**Hhex – Hematopoietically-expressed homeobox protein Hhex in Mus musculus**

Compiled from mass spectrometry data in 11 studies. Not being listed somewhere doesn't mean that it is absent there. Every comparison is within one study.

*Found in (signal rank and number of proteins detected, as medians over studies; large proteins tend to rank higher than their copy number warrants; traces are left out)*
microglia; no. 3500 of 7000 (3 studies, 3000 to 6000)
B cells; no. 4400 of 7500 (1 study)
liver; no. 4900 of 7800 (2 studies, 4000 to 5800)

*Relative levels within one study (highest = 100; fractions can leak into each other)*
microglia 100, BV-2 cells 4

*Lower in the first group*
anti-CD40 (40 h) vs naive [B cells purified from lymph nodes of adult C57BL/6 mice]: 3x (n=3)
anti-IgM + anti-CD40 (40 h) vs naive [B cells purified from lymph nodes of adult C57BL/6 mice]: 2.8x (n=3)
anti-IgM + anti-CD40 + IL-4 (40 h) vs naive [B cells purified from lymph nodes of adult C57BL/6 mice]: 1.9x (n=3)
anti-IgM + IL-4 (40 h) vs naive [B cells purified from lymph nodes of adult C57BL/6 mice]: 1.7x (n=3)
6-AN/Cys@ZIF-8 (24 h) vs untreated [mouse Hepa1-6 hepatoma cells]: 2.1x (n=4)
24 h 2D culture of primary hepatocytes vs whole liver [primary hepatocytes isolated from liver of adult male C57BL/6NTac mice and 2D-cultured vs liver of adult male C57BL/6NTac mice]: quantified only in Liver (n=8)

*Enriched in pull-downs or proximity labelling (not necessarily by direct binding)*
double-stranded ISD vs single-stranded ISD DNA [nucleic acid affinity pull-downs from lysates of mouse RAW 264.7 macrophages]: 2.4x (n=4)

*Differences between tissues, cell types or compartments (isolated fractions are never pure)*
lung vs liver [Mus musculus membranes]: quantified only in Liver untreated (n=3)